**Proteins in human pre-nodal mesenteric lymph from people with inflammatory bowel disease**

Lymph was collected by cannulating pre-nodal lymphatic vessels in mesenteric tissue removed during intestinal resection from people with inflammatory bowel disease. Pre-nodal lymph drains the intestinal wall before it reaches the mesenteric lymph nodes, so it carries interstitial fluid, plasma-derived proteins and material from the gut tissue. Cells and debris were removed by centrifugation before the proteins were analysed.

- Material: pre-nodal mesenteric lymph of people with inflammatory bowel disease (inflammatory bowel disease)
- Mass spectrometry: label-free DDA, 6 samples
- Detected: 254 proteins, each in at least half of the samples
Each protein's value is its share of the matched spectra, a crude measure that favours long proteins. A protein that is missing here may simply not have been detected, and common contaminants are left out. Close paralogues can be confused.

1. ALB – Albumin [P02768]: 31%
2. HBB – Hemoglobin subunit beta [P68871]: 3.4%
3. HBA1 – Hemoglobin subunit alpha [P69905]: 2.6%
4. P0DOX5 – Immunoglobulin gamma-1 heavy chain: 2.6%
5. TF – Serotransferrin [P02787]: 2.4%
6. RPS27A – Ubiquitin-ribosomal protein eS31 fusion protein [P62979]: 2.1%
7. SERPINA1 – Alpha-1-antitrypsin [P01009]: 1.7%
8. ACTG1 – Actin, cytoplasmic 2 [P63261]: 1.3%
9. HP – Haptoglobin [P00738]: 1.3%
10. IGHA1 – Immunoglobulin heavy constant alpha 1 [P01876]: 1.2%
11. FLNA – Filamin-A [P21333]: 1.2%
12. FGA – Fibrinogen alpha chain [P02671]: 0.82%
13. AHNAK – Neuroblast differentiation-associated protein AHNAK [Q09666]: 0.8%
14. A2M – Alpha-2-macroglobulin [P01023]: 0.75%
15. ANXA2 – Annexin A2 [P07355]: 0.73%
16. COL1A2 – Collagen alpha-2(I) chain [P08123]: 0.69%
17. P0DOX7 – Immunoglobulin kappa light chain: 0.68%
18. ORM1 – Alpha-1-acid glycoprotein 1 [P02763]: 0.68%
19. HPX – Hemopexin [P02790]: 0.66%
20. MYLK – Myosin light chain kinase, smooth muscle [Q15746]: 0.65%
21. CALM1/CALM2/CALM3 – Calmodulin-1 [P0DP23]: 0.65%
22. PTMA – Prothymosin alpha [P06454]: 0.62%
23. CFH – Complement factor H [P08603]: 0.62%
24. COL14A1 – Collagen alpha-1(XIV) chain [Q05707]: 0.62%
25. VCAN – Versican core protein [P13611]: 0.61%
26. FN1 – Fibronectin [P02751]: 0.61%
27. C3 – Complement C3 [P01024]: 0.58%
28. S100A9 – Protein S100-A9 [P06702]: 0.57%
29. TAGLN – Transgelin [Q01995]: 0.54%
30. IGHG2 – Immunoglobulin heavy constant gamma 2 [P01859]: 0.52%
31. COL1A1 – Collagen alpha-1(I) chain [P02452]: 0.48%
32. LAMA4 – Laminin subunit alpha-4 [Q16363]: 0.47%
33. LUM – Lumican [P51884]: 0.46%
34. APOA1 – Apolipoprotein A-I [P02647]: 0.46%
35. P0DOX8 – Immunoglobulin lambda-1 light chain: 0.45%
36. AZGP1 – Zinc-alpha-2-glycoprotein [P25311]: 0.44%
37. SPTBN1 – Spectrin beta chain, non-erythrocytic 1 [Q01082]: 0.44%
38. FGB – Fibrinogen beta chain [P02675]: 0.43%
39. MAP1B – Microtubule-associated protein 1B [P46821]: 0.43%
40. GC – Vitamin D-binding protein [P02774]: 0.43%
41. IGHM – Immunoglobulin heavy constant mu [P01871]: 0.41%
42. COL5A2 – Collagen alpha-2(V) chain [P05997]: 0.41%
43. FGG – Fibrinogen gamma chain [P02679]: 0.4%
44. VIM – Vimentin [P08670]: 0.39%
45. TPM1 – Tropomyosin alpha-1 chain [P09493]: 0.39%
46. S100A8 – Protein S100-A8 [P05109]: 0.38%
47. PLEC – Plectin [Q15149]: 0.37%
48. HSPG2 – Basement membrane-specific heparan sulfate proteoglycan core protein [P98160]: 0.37%
49. C4A – Complement C4-A [P0C0L4]: 0.37%
50. ORM2 – Alpha-1-acid glycoprotein 2 [P19652]: 0.36%
51. NACA – Nascent polypeptide-associated complex subunit alpha, muscle-specific form [E9PAV3]: 0.35%
52. CP – Ceruloplasmin [P00450]: 0.35%
53. CAT – Catalase [P04040]: 0.33%
54. TNXB – Tenascin-X [P22105]: 0.33%
55. TLN1 – Talin-1 [Q9Y490]: 0.33%
56. LYZ – Lysozyme C [P61626]: 0.32%
57. FLNC – Filamin-C [Q14315]: 0.31%
58. IGHG3 – Immunoglobulin heavy constant gamma 3 [P01860]: 0.31%
59. FABP4 – Fatty acid-binding protein, adipocyte [P15090]: 0.31%
60. CA1 – Carbonic anhydrase 1 [P00915]: 0.31%
61. ANXA1 – Annexin A1 [P04083]: 0.3%
62. MYH11 – Myosin-11 [P35749]: 0.3%
63. NCL – Nucleolin [P19338]: 0.3%
64. VCL – Vinculin [P18206]: 0.29%
65. AOC3 – Amine oxidase [copper-containing] 3 [Q16853]: 0.29%
66. LTF – Lactotransferrin [P02788]: 0.29%
67. DNAH2 – Dynein axonemal heavy chain 2 [Q9P225]: 0.28%
68. PRDX2 – Peroxiredoxin-2 [P32119]: 0.28%
69. IGHV3-7 – Immunoglobulin heavy variable 3-7 [P01780]: 0.28%
70. CFB – Complement factor B [P00751]: 0.27%
71. AKAP12 – A-kinase anchor protein 12 [Q02952]: 0.27%
72. CA2 – Carbonic anhydrase 2 [P00918]: 0.25%
73. A1BG – Alpha-1B-glycoprotein [P04217]: 0.25%
74. JUP – Junction plakoglobin [P14923]: 0.24%
75. C5 – Complement C5 [P01031]: 0.24%
76. COL18A1 – Collagen alpha-1(XVIII) chain [P39060]: 0.23%
77. LMNA – Prelamin-A/C [P02545]: 0.22%
78. ANXA5 – Annexin A5 [P08758]: 0.22%
79. TTR – Transthyretin [P02766]: 0.22%
80. LAMC1 – Laminin subunit gamma-1 [P11047]: 0.22%
81. MAP4 – Microtubule-associated protein 4 [P27816]: 0.21%
82. ALDOA – Fructose-bisphosphate aldolase A [P04075]: 0.21%
83. TICRR – Treslin [Q7Z2Z1]: 0.21%
84. SERPINC1 – Antithrombin-III [P01008]: 0.21%
85. CALR – Calreticulin [P27797]: 0.2%
86. CALD1 – Caldesmon [Q05682]: 0.19%
87. ITIH4 – Inter-alpha-trypsin inhibitor heavy chain H4 [Q14624]: 0.19%
88. ACTN1 – Alpha-actinin-1 [P12814]: 0.19%
89. AFM – Afamin [P43652]: 0.19%
90. SERPINA3 – Alpha-1-antichymotrypsin [P01011]: 0.18%
91. PEBP1 – Phosphatidylethanolamine-binding protein 1 [P30086]: 0.18%
92. ANXA6 – Annexin A6 [P08133]: 0.18%
93. GAPDH – Glyceraldehyde-3-phosphate dehydrogenase [P04406]: 0.18%
94. TPM3 – Tropomyosin alpha-3 chain [P06753]: 0.17%
95. H4C1 – Histone H4 [P62805]: 0.16%
96. IGLC2/IGLC3 – Immunoglobulin lambda constant 2 [P0DOY2]: 0.16%
97. ZNF281 – Zinc finger protein 281 [Q9Y2X9]: 0.16%
98. BLVRB – Flavin reductase (NADPH) [P30043]: 0.15%
99. TMSB4X – Thymosin beta-4 [P62328]: 0.15%
100. HSPA8 – Heat shock cognate 71 kDa protein [P11142]: 0.15%
101. PLG – Plasminogen [P00747]: 0.15%
102. MYH9 – Myosin-9 [P35579]: 0.15%
103. TNC – Tenascin [P24821]: 0.15%
104. WDR1 – WD repeat-containing protein 1 [O75083]: 0.14%
105. COL28A1 – Collagen alpha-1(XXVIII) chain [Q2UY09]: 0.14%
106. C4BPA – C4b-binding protein alpha chain [P04003]: 0.14%
107. PRB4 – Basic salivary proline-rich protein 4 [P10163]: 0.14%
108. TXN – Thioredoxin [P10599]: 0.14%
109. DCN – Decorin [P07585]: 0.13%
110. HBD – Hemoglobin subunit delta [P02042]: 0.13%
111. UBA1 – Ubiquitin-like modifier-activating enzyme 1 [P22314]: 0.13%
112. HSP90B1 – Endoplasmin [P14625]: 0.13%
113. SERPING1 – Plasma protease C1 inhibitor [P05155]: 0.13%
114. CEP164 – Centrosomal protein of 164 kDa [Q9UPV0]: 0.13%
115. IGHV1-8 – Immunoglobulin heavy variable 1-8 [P0DP01]: 0.13%
116. IGHV3-9 – Immunoglobulin heavy variable 3-9 [P01782]: 0.13%
117. H2BC12L – Histone H2B type F-S [P57053]: 0.13%
118. FLNB – Filamin-B [O75369]: 0.13%
119. LAMB1 – Laminin subunit beta-1 [P07942]: 0.13%
120. APOH – Beta-2-glycoprotein 1 [P02749]: 0.13%
121. PPIA – Peptidyl-prolyl cis-trans isomerase A [P62937]: 0.13%
122. ENO1 – Alpha-enolase [P06733]: 0.13%
123. HSPA5 – Endoplasmic reticulum chaperone BiP [P11021]: 0.13%
124. EPB41L2 – Band 4.1-like protein 2 [O43491]: 0.12%
125. C1QC – Complement C1q subcomponent subunit C [P02747]: 0.12%
126. MARCKS – Myristoylated alanine-rich C-kinase substrate [P29966]: 0.12%
127. PGK1 – Phosphoglycerate kinase 1 [P00558]: 0.12%
128. HSP90AA1 – Heat shock protein HSP 90-alpha [P07900]: 0.12%
129. LMOD1 – Leiomodin-1 [P29536]: 0.12%
130. EFEMP1 – EGF-containing fibulin-like extracellular matrix protein 1 [Q12805]: 0.12%
131. SOD3 – Extracellular superoxide dismutase [Cu-Zn] [P08294]: 0.12%
132. PRDX1 – Peroxiredoxin-1 [Q06830]: 0.11%
133. PDIA3 – Protein disulfide-isomerase A3 [P30101]: 0.11%
134. YWHAZ – 14-3-3 protein zeta/delta [P63104]: 0.11%
135. P4HB – Protein disulfide-isomerase [P07237]: 0.11%
136. SLPI – Antileukoproteinase [P03973]: 0.11%
137. FBLN1 – Fibulin-1 [P23142]: 0.11%
138. ACTN4 – Alpha-actinin-4 [O43707]: 0.1%
139. HSPA1A/HSPA1B – Heat shock 70 kDa protein 1A [P0DMV8]: 0.1%
140. CANX – Calnexin [P27824]: 0.1%
141. MYL4 – Myosin light chain 4 [P12829]: 0.1%
142. SYNPO2 – Synaptopodin-2 [Q9UMS6]: 0.1%
143. IGKV3-20 – Immunoglobulin kappa variable 3-20 [P01619]: 0.1%
144. PCOLCE – Procollagen C-endopeptidase enhancer 1 [Q15113]: 0.1%
145. AHSG – Alpha-2-HS-glycoprotein [P02765]: 0.1%
146. FABP5 – Fatty acid-binding protein 5 [Q01469]: 0.099%
147. TALDO1 – Transaldolase [P37837]: 0.099%
148. THBS1 – Thrombospondin-1 [P07996]: 0.099%
149. KNG1 – Kininogen-1 [P01042]: 0.097%
150. MCAM – Cell surface glycoprotein MUC18 [P43121]: 0.095%
151. JCHAIN – Immunoglobulin J chain [P01591]: 0.095%
152. SELENBP1 – Methanethiol oxidase [Q13228]: 0.094%
153. GSTP1 – Glutathione S-transferase P [P09211]: 0.094%
154. ACAN – Aggrecan core protein [P16112]: 0.092%
155. ARPC1B – Actin-related protein 2/3 complex subunit 1B [O15143]: 0.092%
156. GSN – Gelsolin [P06396]: 0.092%
157. PARK7 – Parkinson disease protein 7 [Q99497]: 0.09%
158. CAVIN1 – Caveolae-associated protein 1 [Q6NZI2]: 0.089%
159. ATP5F1B – ATP synthase F(1) complex subunit beta, mitochondrial [P06576]: 0.089%
160. NID1 – Nidogen-1 [P14543]: 0.089%
161. PTMS – Parathymosin [P20962]: 0.088%
162. MSN – Moesin [P26038]: 0.086%
163. ARHGDIB – Rho GDP-dissociation inhibitor 2 [P52566]: 0.086%
164. AMBP – Protein AMBP [P02760]: 0.085%
165. CAST – Calpastatin [P20810]: 0.084%
166. PRDX6 – Peroxiredoxin-6 [P30041]: 0.083%
167. HRG – Histidine-rich glycoprotein [P04196]: 0.083%
168. SPTAN1 – Spectrin alpha chain, non-erythrocytic 1 [Q13813]: 0.083%
169. IGKV3-11 – Immunoglobulin kappa variable 3-11 [P04433]: 0.082%
170. TPM4 – Tropomyosin alpha-4 chain [P67936]: 0.081%
171. GGCT – Gamma-glutamylcyclotransferase [O75223]: 0.079%
172. HSP90AB1 – Heat shock protein HSP 90-beta [P08238]: 0.079%
173. C1S – Complement C1s subcomponent [P09871]: 0.076%
174. PSMA1 – Proteasome subunit alpha type-1 [P25786]: 0.076%
175. HMGN2 – Non-histone chromosomal protein HMG-17 [P05204]: 0.074%
176. YWHAG – 14-3-3 protein gamma [P61981]: 0.073%
177. CKB – Creatine kinase B-type [P12277]: 0.072%
178. MPO – Myeloperoxidase [P05164]: 0.07%
179. IGKV3-15 – Immunoglobulin kappa variable 3-15 [P01624]: 0.069%
180. TUBB4B – Tubulin beta-4B chain [P68371]: 0.069%
181. SOD1 – Superoxide dismutase [Cu-Zn] [P00441]: 0.068%
182. KANK2 – KN motif and ankyrin repeat domain-containing protein 2 [Q63ZY3]: 0.068%
183. ITIH2 – Inter-alpha-trypsin inhibitor heavy chain H2 [P19823]: 0.067%
184. EEF1A1/EEF1A1P5 – Elongation factor 1-alpha 1 [P68104]: 0.066%
185. PKM – Pyruvate kinase PKM [P14618]: 0.066%
186. SERPINF1 – Pigment epithelium-derived factor [P36955]: 0.065%
187. LPA – Apolipoprotein(a) [P08519]: 0.065%
188. TPI1 – Triosephosphate isomerase [P60174]: 0.065%
189. AGT – Angiotensinogen [P01019]: 0.064%
190. YWHAB – 14-3-3 protein beta/alpha [P31946]: 0.063%
191. ACO2 – Aconitate hydratase, mitochondrial [Q99798]: 0.063%
192. PDIA4 – Protein disulfide-isomerase A4 [P13667]: 0.062%
193. SORBS1 – Sorbin and SH3 domain-containing protein 1 [Q9BX66]: 0.061%
194. NUCKS1 – Nuclear ubiquitous casein and cyclin-dependent kinase substrate 1 [Q9H1E3]: 0.058%
195. CD163 – Scavenger receptor cysteine-rich type 1 protein M130 [Q86VB7]: 0.058%
196. COL4A2 – Collagen alpha-2(IV) chain [P08572]: 0.058%
197. LDHA – L-lactate dehydrogenase A chain [P00338]: 0.055%
198. IGLV3-21 – Immunoglobulin lambda variable 3-21 [P80748]: 0.055%
199. CALU – Calumenin [O43852]: 0.054%
200. IGKV1-37/IGKV1D-37 – Probable non-functional immunoglobulinn kappa variable 1-37 [A0A075B6S9]: 0.054%
201. PDLIM5 – PDZ and LIM domain protein 5 [Q96HC4]: 0.053%
202. PTGDS – Prostaglandin-H2 D-isomerase [P41222]: 0.053%
203. LCN2 – Neutrophil gelatinase-associated lipocalin [P80188]: 0.053%
204. SMARCA5 – SWI/SNF-related matrix-associated actin-dependent regulator of chromatin subfamily A member 5 [O60264]: 0.053%
205. SOD2 – Superoxide dismutase [Mn], mitochondrial [P04179]: 0.052%
206. COL3A1 – Collagen alpha-1(III) chain [P02461]: 0.052%
207. S100A6 – Protein S100-A6 [P06703]: 0.052%
208. RNH1 – Ribonuclease inhibitor [P13489]: 0.049%
209. SLC4A1 – Band 3 anion transport protein [P02730]: 0.048%
210. GPI – Glucose-6-phosphate isomerase [P06744]: 0.047%
211. VCP – Transitional endoplasmic reticulum ATPase [P55072]: 0.047%
212. PGM1 – Phosphoglucomutase-1 [P36871]: 0.046%
213. CFL1 – Cofilin-1 [P23528]: 0.046%
214. RRBP1 – Ribosome-binding protein 1 [Q9P2E9]: 0.045%
215. H3C1/H3-3A/H3C15 – Histone H3.1 [P68431]: 0.045%
216. CSTB – Cystatin-B [P04080]: 0.042%
217. ZYX – Zyxin [Q15942]: 0.042%
218. ALDOC – Fructose-bisphosphate aldolase C [P09972]: 0.042%
219. SUMO2 – Small ubiquitin-related modifier 2 [P61956]: 0.042%
220. KTN1 – Kinectin [Q86UP2]: 0.041%
221. H2AC4/H2AZ1/H2AC11/… – Histone H2A type 1-B/E [P04908]: 0.04%
222. PGD – 6-phosphogluconate dehydrogenase, decarboxylating [P52209]: 0.038%
223. F13A1 – Coagulation factor XIII A chain [P00488]: 0.037%
224. PIGR – Polymeric immunoglobulin receptor [P01833]: 0.037%
225. IGHG4 – Immunoglobulin heavy constant gamma 4 [P01861]: 0.036%
226. ITIH1 – Inter-alpha-trypsin inhibitor heavy chain H1 [P19827]: 0.036%
227. ACTN2 – Alpha-actinin-2 [P35609]: 0.036%
228. NPM1 – Nucleophosmin [P06748]: 0.036%
229. CAP1 – Adenylyl cyclase-associated protein 1 [Q01518]: 0.036%
230. ANXA3 – Annexin A3 [P12429]: 0.036%
231. ACTC1/ACTA1 – Actin, alpha cardiac muscle 1 [P68032]: 0.036%
232. LGALS1 – Galectin-1 [P09382]: 0.036%
233. CAVIN3 – Caveolae-associated protein 3 [Q969G5]: 0.036%
234. DLST – Dihydrolipoyllysine-residue succinyltransferase component of 2-oxoglutarate dehydrogenase complex, mitochondrial [P36957]: 0.033%
235. MDH1 – Malate dehydrogenase, cytoplasmic [P40925]: 0.033%
236. PRDX3 – Thioredoxin-dependent peroxide reductase, mitochondrial [P30048]: 0.032%
237. DPYSL3 – Dihydropyrimidinase-related protein 3 [Q14195]: 0.031%
238. CS – Citrate synthase, mitochondrial [O75390]: 0.029%
239. LCP1 – Plastin-2 [P13796]: 0.027%
240. PLIN4 – Perilipin-4 [Q96Q06]: 0.027%
241. SNCG – Gamma-synuclein [O76070]: 0.026%
242. IGLL1 – Immunoglobulin lambda-like polypeptide 1 [P15814]: 0.026%
243. S100A4 – Protein S100-A4 [P26447]: 0.024%
244. COL6A3 – Collagen alpha-3(VI) chain [P12111]: 0.023%
245. CORO1A – Coronin-1A [P31146]: 0.023%
246. MYL6 – Myosin light polypeptide 6 [P60660]: 0.021%
247. GDI2 – Rab GDP dissociation inhibitor beta [P50395]: 0.021%
248. HNRNPA2B1 – Heterogeneous nuclear ribonucleoproteins A2/B1 [P22626]: 0.021%
249. YWHAQ – 14-3-3 protein theta [P27348]: 0.021%
250. RTN4 – Reticulon-4 [Q9NQC3]: 0.019%
251. ALDH9A1 – 4-trimethylaminobutyraldehyde dehydrogenase [P49189]: 0.019%
252. DEFA1/DEFA3 – Neutrophil defensin 1 [P59665]: 0.017%
253. APOA4 – Apolipoprotein A-IV [P06727]: 0.016%
254. NME2 – Nucleoside diphosphate kinase B [P22392]: 0.016%

Albumin, immunoglobulins, transferrin, alpha-1-antitrypsin and haptoglobin lead the list, with complement proteins further down, consistent with lymph's origin as filtered plasma. The values are each protein's percentage share of the total, not absolute amounts. Haemoglobin chains rank near the top, which points to some blood in the samples. Collagens, laminins, versican, lumican and smooth-muscle proteins such as myosin light chain kinase and transgelin likely come from the vessel wall and surrounding tissue during collection.